Oxylipins in the heart of sedentary young adult female F344 rats

Hearts were taken from six-month-old female Fischer 344 rats kept as sedentary controls in an eight-week treadmill endurance training study. They were placed on a stationary treadmill on the same schedule as the trained rats. Oxylipins are oxidized fatty acids made from linoleic, alpha-linolenic and arachidonic acid by cyclooxygenases, lipoxygenases, cytochrome P450 enzymes or non-enzymatic oxidation. They were extracted from powdered tissue and measured with a targeted panel.

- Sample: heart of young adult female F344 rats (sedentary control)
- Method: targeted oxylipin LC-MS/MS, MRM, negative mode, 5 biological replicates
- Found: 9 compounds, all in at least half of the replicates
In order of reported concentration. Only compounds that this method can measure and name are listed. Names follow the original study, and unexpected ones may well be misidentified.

9-HOTrE; PGE2; 9-HETE; 11,12-EpETrE; 13-HODE; 9-HODE; 12-HETE; 14,15-EpETrE; 13-oxoODE.

These oxylipins come from three precursor families: linoleic acid (9- and 13-HODE, 13-oxoODE), alpha-linolenic acid (9-HOTrE) and arachidonic acid (PGE2, 9- and 12-HETE, and the epoxides 11,12- and 14,15-EpETrE). Hydroxy fatty acids such as 9-HETE and the HODEs can also form by non-enzymatic oxidation during tissue handling. Heart tissue also holds blood, which contributes some of these lipids.